== Hippocampus of 5xFAD versus wild-type mice at 2 months of age ==

5xFAD mice overexpress mutant human APP and PSEN1 in neurons, and amyloid-beta 42 accumulates early, faster in the hippocampus than in the cortex. Hippocampi from 2-month-old transgenic and wild-type mice were compared by label-free proteomics.

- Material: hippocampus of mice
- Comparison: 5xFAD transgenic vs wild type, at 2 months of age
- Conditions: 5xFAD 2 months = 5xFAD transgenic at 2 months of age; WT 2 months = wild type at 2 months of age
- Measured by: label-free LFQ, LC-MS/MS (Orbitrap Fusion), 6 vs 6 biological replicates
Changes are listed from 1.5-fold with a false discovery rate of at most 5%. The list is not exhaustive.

Of 4303 proteins tested, 2 were higher and none lower in “5xFAD 2 months” than in “WT 2 months”.

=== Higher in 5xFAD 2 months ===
APP695mut: 17x, 6/6 agree; Amyloid-beta precursor protein (App): 1.8x, 6/6 agree.

At this early age, the changes found are in amyloid precursor protein, including peptides specific to the mutant human APP695 transgene.